# PE O-40:7

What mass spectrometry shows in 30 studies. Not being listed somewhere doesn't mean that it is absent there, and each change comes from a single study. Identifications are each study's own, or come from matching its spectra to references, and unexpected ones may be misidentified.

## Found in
liver (Mus musculus) — 4 studies
blood plasma (Homo sapiens) — 3 studies
cerebral cortex (Mus musculus) — 2 studies
uterine flush (Bos taurus) — 1 study
duodenum (Canis lupus familiaris) — 1 study
ileum (Canis lupus familiaris) — 1 study
colon (Canis lupus familiaris) — 1 study
rectum (Canis lupus familiaris) — 1 study
skeletal muscle (Danio rerio) — 1 study
urine (Homo sapiens) — 1 study
kidney (Homo sapiens) — 1 study
K562 cells (Homo sapiens) — 1 study
liver (Homo sapiens) — 1 study
hepatocytes (Homo sapiens) — 1 study
brain organoids (Homo sapiens) — 1 study
blood serum (Homo sapiens) — 1 study
frontal cortex (Homo sapiens) — 1 study
whole animal (Metacarcinus magister) — 1 study
proximal small intestine (Mus musculus) — 1 study
distal small intestine (Mus musculus) — 1 study
peritoneal macrophages (Mus musculus) — 1 study
bone marrow-derived macrophages (Mus musculus) — 1 study
gastric antrum (Mus musculus) — 1 study
gastric corpus (Mus musculus) — 1 study
epididymal adipose tissue (Mus musculus) — 1 study
skeletal muscle (Mus musculus) — 1 study
cortical neurons (Mus musculus) — 1 study
cerebellum (Mus musculus) — 1 study
hippocampus (Mus musculus) — 1 study
hypothalamus (Mus musculus) — 1 study
medulla (Mus musculus) — 1 study
midbrain (Mus musculus) — 1 study
olfactory bulb (Mus musculus) — 1 study
pons (Mus musculus) — 1 study
thalamus (Mus musculus) — 1 study
basal ganglia (Mus musculus) — 1 study
blood serum (Mus musculus) — 1 study
blood serum (Mus musculus with Toxoplasma gondii) — 1 study
heart (Mus musculus) — 1 study
CD8+ T cells (Mus musculus) — 1 study
brain (Mus musculus) — 1 study
blood serum (Rattus norvegicus) — 1 study
blood plasma (Rattus norvegicus) — 1 study
gastrocnemius muscle (Rattus norvegicus) — 1 study
heart (Rattus norvegicus) — 1 study
kidney (Rattus norvegicus) — 1 study
brown adipose tissue (Rattus norvegicus) — 1 study

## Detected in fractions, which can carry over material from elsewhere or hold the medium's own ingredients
frontal cortex, extracellular vesicles (Homo sapiens) — 1 study
gastric antrum, isolated glands (Mus musculus) — 1 study
gastric corpus, isolated glands (Mus musculus) — 1 study
skeletal muscle, mitochondria (Mus musculus) — 1 study

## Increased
phosphoethanolamine (1 day) vs control medium, in activated OT-I CD8+ T cells from mice expanded in culture: 6.1× (n=5)
phosphoethanolamine (3 days) vs control medium, in activated OT-I CD8+ T cells from mice expanded in culture: 3.5× (n=5)
phosphoethanolamine (5 days) vs control medium, in activated OT-I CD8+ T cells from mice expanded in culture: 5.6× (n=5)